# Arabonic acid

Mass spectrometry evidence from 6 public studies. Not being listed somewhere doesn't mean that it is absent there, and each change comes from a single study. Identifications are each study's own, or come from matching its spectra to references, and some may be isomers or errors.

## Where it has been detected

blood serum (Mus musculus)  2 studies
scalp (Homo sapiens)  1 study
blood plasma (Homo sapiens)  1 study
blood serum (Homo sapiens)  1 study
liver (Homo sapiens)  1 study
red blood cells (Homo sapiens)  1 study